# dync1i2.L Cytoplasmic dynein 1 intermediate chain 2, Xenopus laevis

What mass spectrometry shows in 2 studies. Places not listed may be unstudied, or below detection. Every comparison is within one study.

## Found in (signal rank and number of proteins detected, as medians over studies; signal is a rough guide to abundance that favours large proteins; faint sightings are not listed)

- oocytes	rank 1600 of 5100 (1 study)

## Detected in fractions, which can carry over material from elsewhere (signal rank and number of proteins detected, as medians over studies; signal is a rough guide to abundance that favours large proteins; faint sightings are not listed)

- egg extract, sucrose gradient fraction	rank 100 of 2000 (1 study)

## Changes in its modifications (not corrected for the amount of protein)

- S90 phosphorylation (A0A974H413): Gwl depletion vs control antibody, 4 h after germinal vesicle breakdown, in progesterone-matured Xenopus laevis oocytes injected with HA-TRIM21 mRNA: 8-fold lower (n=5)